SAUSA300_1867, Cell wall-active antibiotics response LiaF-like C-terminal domain-containing protein, Staphylococcus aureus

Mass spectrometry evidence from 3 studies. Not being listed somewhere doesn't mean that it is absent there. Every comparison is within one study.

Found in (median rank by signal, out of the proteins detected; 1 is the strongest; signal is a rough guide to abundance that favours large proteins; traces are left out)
* cultured cells [rank 1200 of 1900 (1 study)]

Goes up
* Staphylococcus aureus USA300 Lac (JE2) cells; 6 µM L15 (5 h) vs DMSO: 8.8x (n=4)
* Staphylococcus aureus USA300 JE2 cultures in BHI broth; cefazolin (16 µg/mL) vs untreated: 4.4x (n=3)